**sfxn2 Sidoreflexin in Danio rerio**

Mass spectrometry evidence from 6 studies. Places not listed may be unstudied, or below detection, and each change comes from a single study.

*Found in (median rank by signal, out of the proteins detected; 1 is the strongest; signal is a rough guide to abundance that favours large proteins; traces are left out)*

• liver  #620 of 5200 (1 study)
• sperm  #1700 of 4700 (1 study)
• larval trunk  #2300 of 6800 (1 study)
• PAC2 cells  #2900 of 6400 (1 study)
• atrium  #3000 of 5300 (1 study)
• ventricle  #3000 of 5000 (1 study)

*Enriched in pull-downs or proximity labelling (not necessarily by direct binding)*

• BONCAT (DBCO-agarose click) pull-downs from whole zebrafish larvae; AHA-labeled (4 mM, 48 h) vs unlabeled control: 4.9x (n=3)